# Homo sapiens FUK (fucokinase)

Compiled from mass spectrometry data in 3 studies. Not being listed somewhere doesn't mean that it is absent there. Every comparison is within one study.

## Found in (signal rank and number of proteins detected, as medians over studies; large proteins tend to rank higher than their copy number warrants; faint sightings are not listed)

- iris — rank 1900 of 2800 (1 study)
- K562 cells — rank 5300 of 8100 (1 study)
- NALM-6 cells — rank 5600 of 8100 (1 study)

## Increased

- pancreatic cells differentiated in vitro from human embryonic stem cell line HUES8; day 59 duct-like organoids vs day 13 pancreatic progenitors: 1.5-fold (n=3)